# Macaca fascicularis TUBA4A Tubulin alpha-4A chain

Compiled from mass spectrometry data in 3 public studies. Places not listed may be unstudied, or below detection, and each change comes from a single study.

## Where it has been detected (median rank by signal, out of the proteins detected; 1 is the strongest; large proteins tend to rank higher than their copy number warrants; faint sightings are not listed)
cerebral cortex  rank 520 of 5300 (1 study)
spinal cord  rank 840 of 5200 (1 study)
liver  rank 890 of 4300 (1 study)

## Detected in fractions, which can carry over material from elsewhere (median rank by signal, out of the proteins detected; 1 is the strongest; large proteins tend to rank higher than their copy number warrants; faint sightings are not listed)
cerebral cortex, synaptosomes  rank 49 of 7900 (1 study)